== Caenorhabditis elegans CELE_ZK1098.11 – Protein NATD1 [G5EE42] ==

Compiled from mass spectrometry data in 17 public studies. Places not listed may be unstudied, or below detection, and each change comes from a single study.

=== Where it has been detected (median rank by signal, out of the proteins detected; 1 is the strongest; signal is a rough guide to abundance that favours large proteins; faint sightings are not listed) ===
whole organism; no. 1700 of 4100 (4 studies, 1500 to 2100)
whole body; no. 1900 of 5100 (5 studies, 1100 to 3000)
dauer larva; no. 1500 of 3100 (1 study)
whole animal; no. 1800 of 4300 (3 studies, 1200 to 2200)
adult worm; no. 1300 of 1900 (1 study)
young adult; no. 3400 of 4900 (1 study)

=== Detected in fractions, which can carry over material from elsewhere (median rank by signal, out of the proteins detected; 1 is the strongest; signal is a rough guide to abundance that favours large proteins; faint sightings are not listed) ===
whole-animal lysate, soluble fraction; no. 1100 of 4000 (1 study)

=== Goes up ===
adult day 10 vs adult day 1 — single whole adult Caenorhabditis elegans worms — 2.5× (n=10)
adult day 5 vs adult day 1 — single whole adult Caenorhabditis elegans worms — 2× (n=11)
day 5 vs day 1 of adulthood, wild type — whole adult C. elegans worms — 2× (n=4)
daf-2(e1370) vs wild type, both at day 15 of adulthood — whole adult C. elegans worms — 2.1× (n=4)

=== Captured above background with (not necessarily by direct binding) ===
GCN-1 pull-down vs N2 control — GFP-Trap pull-downs from Caenorhabditis elegans — 2.1× (n=3)